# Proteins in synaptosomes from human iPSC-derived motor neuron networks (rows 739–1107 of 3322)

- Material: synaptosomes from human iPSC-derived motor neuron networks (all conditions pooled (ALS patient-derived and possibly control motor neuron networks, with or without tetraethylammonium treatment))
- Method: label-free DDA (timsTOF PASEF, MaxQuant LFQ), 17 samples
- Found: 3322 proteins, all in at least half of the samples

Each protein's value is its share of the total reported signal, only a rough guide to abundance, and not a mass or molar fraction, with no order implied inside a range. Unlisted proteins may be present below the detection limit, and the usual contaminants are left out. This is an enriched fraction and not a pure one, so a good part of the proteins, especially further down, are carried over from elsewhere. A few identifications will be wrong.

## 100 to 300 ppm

| gene | protein | known location |
| --- | --- | --- |
| AAK1 | AP2-associated protein kinase 1 | cell membrane and membrane |
| AARS1 | Alanine--tRNA ligase, cytoplasmic | cytoplasm and nucleus |
| AARSD1 | Alanyl-tRNA editing protein Aarsd1 | cytoplasm |
| ACIN1 | Apoptotic chromatin condensation inducer in the nucleus | nucleus and nucleoplasm |
| ACTR2 | Actin-related protein 2 | cytoplasm and cytoskeleton |
| AGAP2 | Arf-GAP with GTPase, ANK repeat and PH domain-containing protein 2 | cytoplasm and nucleus |
| AGAP3 | Arf-GAP with GTPase, ANK repeat and PH domain-containing protein 3 | cytoplasm |
| AHCYL2 | Adenosylhomocysteinase 3 | cytoplasm and microsome |
| AHNAK | Neuroblast differentiation-associated protein AHNAK | nucleus |
| AHSA1 | Activator of 90 kDa heat shock protein ATPase homolog 1 | cytoplasm and cytosol |
| AIP | AH receptor-interacting protein | cytoplasm |
| ALDH7A1 | Alpha-aminoadipic semialdehyde dehydrogenase | cytoplasm and cytosol |
| ANK2 | Ankyrin-2 | cytoplasm and cytoskeleton |
| ANP32A | Acidic leucine-rich nuclear phosphoprotein 32 family member A | nucleus and cytoplasm |
| AP3B2 | AP-3 complex subunit beta-2 | cytoplasmic vesicle and clathrin-coated vesicle membrane |
| AP3D1 | AP-3 complex subunit delta-1 | cytoplasm and Golgi |
| APEX1 | DNA repair nuclease/redox regulator APEX1 | nucleus and nucleolus |
| APMAP | Adipocyte plasma membrane-associated protein | membrane |
| APP | Amyloid-beta precursor protein | cell membrane and membrane |
| APPL1 | DCC-interacting protein 13-alpha | early endosome membrane and nucleus |
| APRT | Adenine phosphoribosyltransferase | cytoplasm |
| ARCN1 | Coatomer subunit delta | cytoplasm and Golgi |
| ARF1/ARF3 | ADP-ribosylation factor 1 | Golgi and synapse |
| ARFGAP1 | ADP-ribosylation factor GTPase-activating protein 1 | cytoplasm and Golgi |
| ARFGAP2 | ADP-ribosylation factor GTPase-activating protein 2 | cytoplasm and Golgi |
| ARG2 | Arginase-2, mitochondrial | mitochondrion |
| ARL15 | ADP-ribosylation factor-like protein 15 |  |
| ARL8A | ADP-ribosylation factor-like protein 8A | late endosome membrane and lysosome |
| ARPC3 | Actin-related protein 2/3 complex subunit 3 | cytoplasm and cytoskeleton |
| ATAD1 | Outer mitochondrial transmembrane helix translocase | mitochondrion and peroxisome |
| ATG3 | Ubiquitin-like-conjugating enzyme ATG3 | cytoplasm |
| ATP5F1D | ATP synthase F(1) complex subunit delta, mitochondrial | mitochondrion |
| ATP5MG | ATP synthase F(0) complex subunit g, mitochondrial | mitochondrion |
| ATP5MJ | ATP synthase F(0) complex subunit j, mitochondrial | mitochondrion |
| ATP6V0A1 | V-type proton ATPase 116 kDa subunit a 1 | cytoplasmic vesicle and clathrin-coated vesicle membrane |
| ATP6V0D1 | V-type proton ATPase subunit d 1 | membrane and lysosome |
| ATP6V1G2 | V-type proton ATPase subunit G 2 | melanosome and cytoplasmic vesicle |
| ATP8A2 | Phospholipid-transporting ATPase IB | membrane and Golgi |
| ATXN2L | Ataxin-2-like protein | membrane and cytoplasm |
| BCAT1 | Branched-chain-amino-acid aminotransferase, cytosolic | cytoplasm |
| BCR | Breakpoint cluster region protein | postsynaptic density and cell projection |
| BLMH | Bleomycin hydrolase | cytoplasm and cytoplasmic granule |
| C3 | Complement C3 | secreted and cell surface |
| CAB39 | Calcium-binding protein 39 | cytoplasm |
| CACNA2D1 | Voltage-dependent calcium channel subunit alpha-2/delta-1 | membrane and cell membrane |
| CADM1 | Cell adhesion molecule 1 | cell membrane and synapse |
| CALCA | Calcitonin gene-related peptide 1 | secreted |
| CAMK2D | Calcium/calmodulin-dependent protein kinase type II subunit delta | cell membrane and sarcolemma |
| CAMSAP3 | Calmodulin-regulated spectrin-associated protein 3 | cytoplasm and cytoskeleton |
| CAPN1 | Calpain-1 catalytic subunit | cytoplasm and cell membrane |
| CARHSP1 | Calcium-regulated heat-stable protein 1 | cytoplasm and p-body |
| CASK | Peripheral plasma membrane protein CASK | nucleus and cytoplasm |
| CBR1 | Carbonyl reductase [NADPH] 1 | cytoplasm |
| CCNT1 | Cyclin-T1 | nucleus |
| CCT7 | T-complex protein 1 subunit eta | cytoplasm |
| CDH23 | Cadherin-23 | cell membrane |
| CDH6 | Cadherin-6 | cell membrane |
| CDIP1 | Cell death-inducing p53-target protein 1 | late endosome membrane and lysosome |
| CEP350 | Centrosome-associated protein 350 | cytoplasm and cytoskeleton |
| CHCHD6 | MICOS complex subunit MIC25 | mitochondrion |
| CHD4 | Chromodomain-helicase-DNA-binding protein 4 | nucleus and cytoplasm |
| CHTOP | Chromatin target of PRMT1 protein | nucleus and nucleolus |
| CIAPIN1 | Anamorsin | cytoplasm and nucleus |
| CKAP5 | Cytoskeleton-associated protein 5 | cytoplasm and cytoskeleton |
| CLCC1 | Chloride channel CLIC-like protein 1 | endoplasmic reticulum |
| CLIC1 | Chloride intracellular channel protein 1 | nucleus and cytoplasm |
| CLIP2 | CAP-Gly domain-containing linker protein 2 | cytoplasm and cytoskeleton |
| CLPP | ATP-dependent Clp protease proteolytic subunit, mitochondrial | mitochondrion |
| CLPTM1 | Putative lipid scramblase CLPTM1 | membrane |
| CNN2 | Calponin-2 |  |
| CNTN1 | Contactin-1 | cell membrane |
| COA3 | Cytochrome c oxidase assembly factor 3 homolog, mitochondrial | mitochondrion |
| COL18A1 | Collagen alpha-1(XVIII) chain | secreted and extracellular space |
| COPA | Coatomer subunit alpha | cytoplasm and Golgi |
| COPB1 | Coatomer subunit beta | cytoplasm and Golgi |
| COPB2 | Coatomer subunit beta' | cytoplasm and cytosol |
| COPS2 | COP9 signalosome complex subunit 2 | cytoplasm and nucleus |
| COPS8 | COP9 signalosome complex subunit 8 | cytoplasm and nucleus |
| CPLX1 | Complexin-1 | cytoplasm and cytosol |
| CPNE1 | Copine-1 | nucleus and cytoplasm |
| CPNE3 | Copine-3 | nucleus and cytoplasm |
| CRABP2 | Cellular retinoic acid-binding protein 2 | cytoplasm and endoplasmic reticulum |
| CRACD | Capping protein-inhibiting regulator of actin dynamics | cytoplasm and cytosol |
| CS | Citrate synthase, mitochondrial | mitochondrion |
| CTPS2 | CTP synthase 2 |  |
| CUL1 | Cullin-1 |  |
| CYB5B | Cytochrome b5 type B | mitochondrion |
| CYB5R3 | NADH-cytochrome b5 reductase 3 | endoplasmic reticulum and mitochondrion |
| CYC1 | Cytochrome c1, heme protein, mitochondrial | mitochondrion |
| CYFIP2 | Cytoplasmic FMR1-interacting protein 2 | cytoplasm and nucleus |
| DCTN5 | Dynactin subunit 5 | cytoplasm and cytoskeleton |
| DCX | Doublecortin |  |
| DDT/DDTL | D-dopachrome decarboxylase | cytoplasm |
| DDX39B | Spliceosome RNA helicase DDX39B | nucleus and cytoplasm |
| DDX5 | Probable ATP-dependent RNA helicase DDX5 | nucleus and nucleolus |
| DIAPH1 | Protein diaphanous homolog 1 | cell membrane and cell projection |
| DLD | Dihydrolipoyl dehydrogenase, mitochondrial | mitochondrion and nucleus |
| DLST | Dihydrolipoyllysine-residue succinyltransferase component of 2-oxoglutarate dehydrogenase complex, mitochondrial | mitochondrion and nucleus |
| DNAJA1 | DnaJ homolog subfamily A member 1 | membrane and cytoplasm |
| DNAJC7 | DnaJ homolog subfamily C member 7 | cytoplasm and nucleus |
| DPP3 | Dipeptidyl peptidase 3 | cytoplasm and cytosol |
| DTNA | Dystrobrevin alpha | cytoplasm and synapse |
| DUSP3 | Dual specificity protein phosphatase 3 | nucleus and cytoplasm |
| DYNC1I1 | Cytoplasmic dynein 1 intermediate chain 1 | cytoplasm and chromosome |
| DYNC1I2 | Cytoplasmic dynein 1 intermediate chain 2 | cytoplasm and cytoskeleton |
| EDC3 | Enhancer of mRNA-decapping protein 3 | cytoplasm and p-body |
| EDC4 | Enhancer of mRNA-decapping protein 4 | cytoplasm and p-body |
| EDF1 | Endothelial differentiation-related factor 1 | cytoplasm and nucleus |
| EEF1E1 | Eukaryotic translation elongation factor 1 epsilon-1 | cytoplasm and cytosol |
| EFHD2 | EF-hand domain-containing protein D2 | membrane raft |
| EIF1/EIF1B | Eukaryotic translation initiation factor 1 | cytoplasm |
| EIF2S3/EIF2S3B | Eukaryotic translation initiation factor 2 subunit 3 | cytoplasm and cytosol |
| EIF3H | Eukaryotic translation initiation factor 3 subunit H | cytoplasm |
| ELAVL1 | ELAV-like protein 1 | cytoplasm and nucleus |
| ELOB | Elongin-B | nucleus |
| EML1 | Echinoderm microtubule-associated protein-like 1 | cytoplasm and perinuclear region |
| ENDOD1 | Endonuclease domain-containing 1 protein | secreted |
| ENSA | Alpha-endosulfine | cytoplasm |
| EPB41L1 | Band 4.1-like protein 1 | cytoplasm and cytoskeleton |
| EPB41L2 | Band 4.1-like protein 2 | cytoplasm and cytoskeleton |
| EPHA4 | Ephrin type-A receptor 4 | cell membrane and cell projection |
| ERC1 | ELKS/Rab6-interacting/CAST family member 1 | cytoplasm and cytoskeleton |
| EWSR1 | RNA-binding protein EWS | nucleus and cytoplasm |
| F8A1 | 40-kDa huntingtin-associated protein | cytoplasm and nucleus |
| FAF2 | FAS-associated factor 2 | cytoplasm and lipid droplet |
| FAM131B | Protein FAM131B |  |
| FERMT2 | Fermitin family homolog 2 | cytoplasm and cell cortex |
| FH | Fumarate hydratase, mitochondrial | mitochondrion and cytoplasm |
| FKBP3 | Peptidyl-prolyl cis-trans isomerase FKBP3 | nucleus |
| FLNB | Filamin-B | cytoplasm and cell cortex |
| FN1 | Fibronectin | secreted and extracellular space |
| FSD1L | FSD1-like protein |  |
| G3BP1 | Ras GTPase-activating protein-binding protein 1 | cytoplasm and cytosol |
| G3BP2 | Ras GTPase-activating protein-binding protein 2 | cytoplasm and stress granule |
| GAN | Gigaxonin | cytoplasm and cytoskeleton |
| GART | Trifunctional purine biosynthetic protein adenosine-3 |  |
| GATD3 | Glutamine amidotransferase-like class 1 domain-containing protein 3, mitochondrial | mitochondrion |
| GCSH | Glycine cleavage system H protein, mitochondrial | mitochondrion |
| GDAP1L1 | Ganglioside-induced differentiation-associated protein 1-like 1 |  |
| GIGYF2 | GRB10-interacting GYF protein 2 |  |
| GIT1 | ARF GTPase-activating protein GIT1 | cytoplasm and synapse |
| GLUD1/GLUD2 | Glutamate dehydrogenase 1, mitochondrial | mitochondrion and endoplasmic reticulum |
| GMPS | GMP synthase [glutamine-hydrolyzing] | cytoplasm and cytosol |
| GNAI1 | Guanine nucleotide-binding protein G(i) subunit alpha-1 | nucleus and cytoplasm |
| GNS | N-acetylglucosamine-6-sulfatase | lysosome |
| GOLGA7B | Golgin subfamily A member 7B | cell membrane and Golgi |
| GPC6 | Glypican-6 | cell membrane and secreted |
| GPSM1 | G-protein-signaling modulator 1 | cytoplasm and cytosol |
| GRIPAP1 | GRIP1-associated protein 1 | early endosome membrane and recycling endosome membrane |
| GRK5 | G protein-coupled receptor kinase 5 | cytoplasm and nucleus |
| GSK3A | Glycogen synthase kinase-3 alpha |  |
| H3-7 | Histone H3-7 | nucleus and chromosome |
| HIP1 | Huntingtin-interacting protein 1 | cytoplasm and nucleus |
| HIP1R | Huntingtin-interacting protein 1-related protein | cytoplasm and perinuclear region |
| HK1 | Hexokinase-1 | mitochondrion and cytoplasm |
| HMGB2 | High mobility group protein B2 | nucleus and chromosome |
| HMOX2 | Heme oxygenase 2 | microsome membrane and endoplasmic reticulum |
| HNRNPAB | Heterogeneous nuclear ribonucleoprotein A/B | nucleus and cytoplasm |
| HNRNPC | Heterogeneous nuclear ribonucleoproteins C1/C2 | nucleus |
| HNRNPD | Heterogeneous nuclear ribonucleoprotein D0 | nucleus and cytoplasm |
| HNRNPF | Heterogeneous nuclear ribonucleoprotein F | nucleus and nucleoplasm |
| HNRNPUL2 | Heterogeneous nuclear ribonucleoprotein U-like protein 2 | nucleus |
| HPRT1 | Hypoxanthine-guanine phosphoribosyltransferase | cytoplasm |
| HSPA4L | Heat shock 70 kDa protein 4L | cytoplasm and nucleus |
| HSPH1 | Heat shock protein 105 kDa | cytoplasm |
| HUWE1 | E3 ubiquitin-protein ligase HUWE1 | cytoplasm and nucleus |
| HYOU1 | Hypoxia up-regulated protein 1 | endoplasmic reticulum |
| IGFBP5 | Insulin-like growth factor-binding protein 5 | secreted and cytoplasm |
| IRS2 | Insulin receptor substrate 2 | cytoplasm and cytosol |
| ITSN1 | Intersectin-1 | endomembrane system and synapse |
| KIF21A | Kinesin-like protein KIF21A | cytoplasm and cytoskeleton |
| KIF3A | Kinesin-like protein KIF3A | cytoplasm and cytoskeleton |
| KPNA3 | Importin subunit alpha-4 | cytoplasm and nucleus |
| KPNA4 | Importin subunit alpha-3 | cytoplasm and nucleus |
| KPNA6 | Importin subunit alpha-7 |  |
| LARS1 | Leucine--tRNA ligase, cytoplasmic | cytoplasm |
| LIN7A | Protein lin-7 homolog A | cell membrane and basolateral cell membrane |
| LMBRD1 | Lysosomal cobalamin transport escort protein LMBD1 | endoplasmic reticulum and lysosome |
| LMNB2 | Lamin-B2 | nucleus |
| LRP1 | Prolow-density lipoprotein receptor-related protein 1 | cell membrane and membrane |
| LRRC40 | Leucine-rich repeat-containing protein 40 |  |
| LRRC57 | Leucine-rich repeat-containing protein 57 | membrane |
| LRSAM1 | E3 ubiquitin-protein ligase LRSAM1 | cytoplasm |
| LSM5 | U6 snRNA-associated Sm-like protein LSm5 | nucleus |
| LYSMD1 | LysM and putative peptidoglycan-binding domain-containing protein 1 |  |
| MACF1 | Microtubule-actin cross-linking factor 1, isoforms 1/2/3/4/5 | cytoplasm and cytoskeleton |
| MACROH2A2 | Core histone macro-H2A.2 | nucleus and chromosome |
| MAGED2 | Melanoma-associated antigen D2 |  |
| MAP2K4 | Dual specificity mitogen-activated protein kinase kinase 4 | cytoplasm and nucleus |
| MARK3 | MAP/microtubule affinity-regulating kinase 3 | cell membrane and cell projection |
| METAP1 | Methionine aminopeptidase 1 | cytoplasm |
| MPPED2 | Metallophosphoesterase MPPED2 |  |
| MRTFB | Myocardin-related transcription factor B | nucleus |
| MT-CO2 | Cytochrome c oxidase subunit 2 | mitochondrion |
| MTCH2 | Mitochondrial carrier homolog 2 | mitochondrion |
| MTCL3 | Microtubule cross-linking factor 3 | membrane |
| MYCBP2 | E3 ubiquitin-protein ligase MYCBP2 | nucleus and cell projection |
| MYO18A | Unconventional myosin-XVIIIa | Golgi and cytoplasm |
| NAA10 | N-alpha-acetyltransferase 10 | cytoplasm and nucleus |
| NAPG | Gamma-soluble NSF attachment protein | membrane and Golgi |
| NAV1 | Neuron navigator 1 | cytoplasm and cytoskeleton |
| NCDN | Neurochondrin | cytoplasm and cytosol |
| NCKAP1 | Nck-associated protein 1 | cell membrane and cell projection |
| NDUFB9 | NADH dehydrogenase [ubiquinone] 1 beta subcomplex subunit 9 | mitochondrion |
| NEDD4L | E3 ubiquitin-protein ligase NEDD4-like | cytoplasm and Golgi |
| NEO1 | Neogenin | cell membrane |
| NIPSNAP2 | Protein NipSnap homolog 2 | mitochondrion |
| NME1 | Nucleoside diphosphate kinase A | cytoplasm and nucleus |
| NPEPPS | Puromycin-sensitive aminopeptidase | cytoplasm and cytosol |
| NUCKS1 | Nuclear ubiquitous casein and cyclin-dependent kinase substrate 1 | nucleus and chromosome |
| NUMA1 | Nuclear mitotic apparatus protein 1 | nucleus and nucleoplasm |
| OXCT1 | Succinyl-CoA:3-ketoacid coenzyme A transferase 1, mitochondrial | mitochondrion |
| OXSR1 | Serine/threonine-protein kinase OSR1 | cytoplasm |
| PABPN1 | Polyadenylate-binding protein 2 | nucleus and cytoplasm |
| PBDC1 | Protein PBDC1 |  |
| PCNA | Proliferating cell nuclear antigen | nucleus |
| PDAP1 | 28 kDa heat- and acid-stable phosphoprotein |  |
| PDLIM5 | PDZ and LIM domain protein 5 | postsynaptic density and presynapse |
| PDLIM7 | PDZ and LIM domain protein 7 | cytoplasm and cytoskeleton |
| PDXK | Pyridoxal kinase | cytoplasm and cytosol |
| PEX5 | Peroxisomal targeting signal 1 receptor | cytoplasm and cytosol |
| PFAS | Phosphoribosylformylglycinamidine synthase | cytoplasm |
| PFDN4 | Prefoldin subunit 4 | nucleus and cytoplasm |
| PFKP | ATP-dependent 6-phosphofructokinase, platelet type | cytoplasm |
| PIP4K2A | Phosphatidylinositol 5-phosphate 4-kinase type-2 alpha | cell membrane and nucleus |
| PIP5K1C | Phosphatidylinositol 4-phosphate 5-kinase type-1 gamma | cell membrane and endomembrane system |
| PITPNA | Phosphatidylinositol transfer protein alpha isoform | cytoplasm and nucleus |
| PKIA | cAMP-dependent protein kinase inhibitor alpha |  |
| PLEC | Plectin | cytoplasm and cytoskeleton |
| POLR2M | DNA-directed RNA polymerase II subunit GRINL1A, isoforms 4/5 |  |
| PPME1 | Protein phosphatase methylesterase 1 |  |
| PPP1CA | Serine/threonine-protein phosphatase PP1-alpha catalytic subunit | cytoplasm and nucleus |
| PPP1R18 | Phostensin | cytoplasm and cytoskeleton |
| PPP1R1A | Protein phosphatase 1 regulatory subunit 1A |  |
| PPP2R5D | Serine/threonine-protein phosphatase 2A 56 kDa regulatory subunit delta isoform | cytoplasm and nucleus |
| PREPL | Prolyl endopeptidase-like | cytoplasm and cytosol |
| PRKAR1A | cAMP-dependent protein kinase type I-alpha regulatory subunit | cell membrane |
| PRKAR2A | cAMP-dependent protein kinase type II-alpha regulatory subunit | cytoplasm and cell membrane |
| PRKAR2B | cAMP-dependent protein kinase type II-beta regulatory subunit | cytoplasm and cell membrane |
| PRRC2C | Protein PRRC2C | cytoplasm and stress granule |
| PRRT2 | Proline-rich transmembrane protein 2 | cell membrane and presynaptic cell membrane |
| PSMB2 | Proteasome subunit beta type-2 | cytoplasm and nucleus |
| PSMB7 | Proteasome subunit beta type-7 | cytoplasm and nucleus |
| PSMC6 | 26S proteasome regulatory subunit 10B | cytoplasm and nucleus |
| PSMD7 | 26S proteasome non-ATPase regulatory subunit 7 |  |
| PSME2 | Proteasome activator complex subunit 2 |  |
| PTEN | Phosphatidylinositol 3,4,5-trisphosphate 3-phosphatase and dual-specificity protein phosphatase PTEN | cytoplasm and nucleus |
| PTPN11 | Tyrosine-protein phosphatase non-receptor type 11 | cytoplasm and nucleus |
| PUM1 | Pumilio homolog 1 | cytoplasm and p-body |
| QKI | KH domain-containing RNA-binding protein QKI | nucleus and cytoplasm |
| RAB1B/RAB1C | Ras-related protein Rab-1B | cytoplasm and membrane |
| RAB21 | Ras-related protein Rab-21 | endoplasmic reticulum and Golgi |
| RAB2B | Ras-related protein Rab-2B | cell membrane and endoplasmic reticulum |
| RAB6B | Ras-related protein Rab-6B | Golgi and endoplasmic reticulum |
| RABEP1 | Rab GTPase-binding effector protein 1 | cytoplasm and early endosome |
| RABGAP1 | Rab GTPase-activating protein 1 | cytoplasm and cytosol |
| RAD23B | UV excision repair protein RAD23 homolog B | nucleus and cytoplasm |
| RAD50 | DNA repair protein RAD50 | nucleus and chromosome |
| RAE1 | mRNA export factor RAE1 | cytoplasm and nucleus |
| RANGAP1 | Ran GTPase-activating protein 1 | cytoplasm and nucleus |
| RAP1GAP | Rap1 GTPase-activating protein 1 | Golgi |
| RAPH1 | Ras-associated and pleckstrin homology domains-containing protein 1 | cell membrane and cell projection |
| RARS1 | Arginine--tRNA ligase, cytoplasmic | cytoplasm and cytosol |
| RASA1 | Ras GTPase-activating protein 1 | cytoplasm |
| RBBP4 | Histone-binding protein RBBP4 | nucleus and chromosome |
| RBM14 | RNA-binding protein 14 | nucleus and nucleolus |
| RBM3 | RNA-binding protein 3 | nucleus and cytoplasm |
| RPL10A | Large ribosomal subunit protein uL1 | cytoplasm |
| RPL11 | Large ribosomal subunit protein uL5 | nucleus and nucleolus |
| RPL14 | Large ribosomal subunit protein eL14 | cytoplasm |
| RPL17 | Large ribosomal subunit protein uL22 | cytoplasm |
| RPL19 | Large ribosomal subunit protein eL19 | cytoplasm |
| RPL24 | Large ribosomal subunit protein eL24 | cytoplasm |
| RPL27A | Large ribosomal subunit protein uL15 | cytoplasm |
| RPL28 | Large ribosomal subunit protein eL28 | cytoplasm |
| RPL34 | Large ribosomal subunit protein eL34 | cytoplasm and cytosol |
| RPL35 | Large ribosomal subunit protein uL29 | cytoplasm |
| RPL36 | Large ribosomal subunit protein eL36 | cytoplasm and cytosol |
| RPL9 | Large ribosomal subunit protein uL6 | cytoplasm |
| RPLP0/RPLP0P6 | Large ribosomal subunit protein uL10 | nucleus and cytoplasm |
| RPS12 | Small ribosomal subunit protein eS12 | cytoplasm and nucleus |
| RPS13 | Small ribosomal subunit protein uS15 | cytoplasm and nucleus |
| RPS26/RPS26P11 | Small ribosomal subunit protein eS26 | cytoplasm and cytosol |
| RPS27 | Small ribosomal subunit protein eS27 | cytoplasm and nucleus |
| RRAS2 | Ras-related protein R-Ras2 | cell membrane and Golgi |
| RUVBL2 | RuvB-like 2 | nucleus and nucleoplasm |
| S100A11 | Protein S100-A11 | cytoplasm and nucleus |
| S100A9 | Protein S100-A9 | secreted and cytoplasm |
| SBF1 | Myotubularin-related protein 5 | cytoplasm and perinuclear region |
| SCG2 | Secretogranin-2 | secreted |
| SDHA | Succinate dehydrogenase [ubiquinone] flavoprotein subunit, mitochondrial | mitochondrion |
| SEC22B | Vesicle-trafficking protein SEC22b | endoplasmic reticulum and Golgi |
| SEC23A | Protein transport protein Sec23A | cytoplasmic vesicle and copii-coated vesicle membrane |
| SEC61B | Protein transport protein Sec61 subunit beta | endoplasmic reticulum |
| SECTM1 | Secreted and transmembrane protein 1 | cell membrane and secreted |
| SEPTIN3 | Neuronal-specific septin-3 | cytoplasm and cytoskeleton |
| SF3A1 | Splicing factor 3A subunit 1 | nucleus |
| SF3B5 | Splicing factor 3B subunit 5 | nucleus |
| SH3GL1 | Endophilin-A2 | cytoplasm and early endosome membrane |
| SH3GLB1 | Endophilin-B1 | cytoplasm and Golgi |
| SH3PXD2B | SH3 and PX domain-containing protein 2B | cytoplasm and cell projection |
| SLC12A2 | Solute carrier family 12 member 2 | basolateral cell membrane |
| SLC1A2 | Excitatory amino acid transporter 2 | cell membrane |
| SLC2A1 | Solute carrier family 2, facilitated glucose transporter member 1 | cell membrane and melanosome |
| SMN1 | Survival motor neuron protein | nucleus and gem |
| SMPD3 | Sphingomyelin phosphodiesterase 3 | Golgi and cell membrane |
| SNRNP200 | U5 small nuclear ribonucleoprotein 200 kDa helicase | nucleus |
| SNRPD3 | Small nuclear ribonucleoprotein Sm D3 | cytoplasm and cytosol |
| SNRPF | Small nuclear ribonucleoprotein F | cytoplasm and cytosol |
| SNX12 | Sorting nexin-12 | membrane |
| SNX6 | Sorting nexin-6 | early endosome and early endosome membrane |
| SPAST | Spastin | membrane and endoplasmic reticulum |
| SPTLC2 | Serine palmitoyltransferase 2 | endoplasmic reticulum |
| SRM | Spermidine synthase |  |
| SRP9 | Signal recognition particle 9 kDa protein | cytoplasm |
| SRPRB | Signal recognition particle receptor subunit beta | endoplasmic reticulum |
| SRRM2 | Serine/arginine repetitive matrix protein 2 | nucleus |
| SRRT | Serrate RNA effector molecule homolog | nucleus and nucleoplasm |
| SRSF10 | Serine/arginine-rich splicing factor 10 | nucleus and cytoplasm |
| SRSF2 | Serine/arginine-rich splicing factor 2 | nucleus and nucleoplasm |
| SSRP1 | FACT complex subunit SSRP1 | nucleus and nucleolus |
| ST13/ST13P4/ST13P5 | Hsc70-interacting protein | cytoplasm |
| STOML2 | Stomatin-like protein 2, mitochondrial | cell membrane and mitochondrion |
| SULF2 | Extracellular sulfatase Sulf-2 | endoplasmic reticulum and Golgi |
| SUPT16H | FACT complex subunit SPT16 | nucleus and chromosome |
| SV2C | Synaptic vesicle glycoprotein 2C | cytoplasmic vesicle and secretory vesicle |
| THY1 | Thy-1 membrane glycoprotein | cell membrane |
| TMEM30A | Cell cycle control protein 50A | membrane and cell membrane |
| TNKS1BP1 | 182 kDa tankyrase-1-binding protein | nucleus and cytoplasm |
| TOMM22 | Mitochondrial import receptor subunit TOM22 homolog | mitochondrion |
| TOMM34 | Mitochondrial import receptor subunit TOM34 | cytoplasm and mitochondrion |
| TOMM70 | Mitochondrial import receptor subunit TOM70 | mitochondrion |
| TP53BP1 | TP53-binding protein 1 | nucleus and chromosome |
| TPP2 | Tripeptidyl-peptidase 2 | cytoplasm and nucleus |
| TPT1 | Translationally-controlled tumor protein | cytoplasm |
| TRAP1 | Heat shock protein 75 kDa, mitochondrial | mitochondrion |
| TRMT112 | Multifunctional methyltransferase subunit TRM112-like protein | nucleus and nucleoplasm |
| TSC2 | Tuberin | lysosome and cytoplasm |
| TSC22D3 | TSC22 domain family protein 3 | cytoplasm and nucleus |
| TTC1 | Tetratricopeptide repeat protein 1 |  |
| TUBB6 | Tubulin beta-6 chain | cytoplasm and cytoskeleton |
| TXNL1 | Thioredoxin-like protein 1 | cytoplasm and nucleus |
| UBA5 | Ubiquitin-like modifier-activating enzyme 5 | cytoplasm and nucleus |
| UBE2D3/UBE2D2 | Ubiquitin-conjugating enzyme E2 D3 | cell membrane and endosome membrane |
| UBE2O | (E3-independent) E2 ubiquitin-conjugating enzyme | cytoplasm and nucleus |
| UBE2Z | Ubiquitin-conjugating enzyme E2 Z | cytoplasm and nucleus |
| UBFD1 | Ubiquitin domain-containing protein UBFD1 |  |
| UBQLN1 | Ubiquilin-1 | cytoplasm and nucleus |
| UBR4 | E3 ubiquitin-protein ligase UBR4 | cytoplasm and cytoskeleton |
| UCHL3 | Ubiquitin carboxyl-terminal hydrolase isozyme L3 | cytoplasm |
| UQCR10 | Cytochrome b-c1 complex subunit 9 | mitochondrion |
| UQCRFS1/UQCRFS1P1 | Cytochrome b-c1 complex subunit Rieske, mitochondrial | mitochondrion |
| UQCRH | Cytochrome b-c1 complex subunit 6, mitochondrial | mitochondrion |
| UQCRQ | Cytochrome b-c1 complex subunit 8 | mitochondrion |
| USO1 | General vesicular transport factor p115 | cytoplasm and cytosol |
| UTS2 | Urotensin-2 | secreted |
| VAC14 | Protein VAC14 homolog | endosome membrane and microsome membrane |
| VAMP3 | Vesicle-associated membrane protein 3 | early endosome membrane and recycling endosome membrane |
| VAPA | Vesicle-associated membrane protein-associated protein A | endoplasmic reticulum and cell membrane |
| VAPB | Vesicle-associated membrane protein-associated protein B/C | endoplasmic reticulum |
| VPS26A | Vacuolar protein sorting-associated protein 26A | cytoplasm and endosome membrane |
| VPS33B | Vacuolar protein sorting-associated protein 33B | late endosome membrane and lysosome |
| VPS4A | Vacuolar protein sorting-associated protein 4A | late endosome membrane and midbody |
| VPS52 | Vacuolar protein sorting-associated protein 52 homolog | Golgi and endosome membrane |
| WASF1 | Actin-binding protein WASF1 | cytoplasm and cytoskeleton |
| WDR1 | WD repeat-containing protein 1 | cytoplasm and cytoskeleton |
| WDR62 | WD repeat-containing protein 62 | nucleus and cytoplasm |
| XPNPEP1 | Xaa-Pro aminopeptidase 1 | cytoplasm and cytosol |
| ZPR1 | Zinc finger protein ZPR1 | nucleus and nucleolus |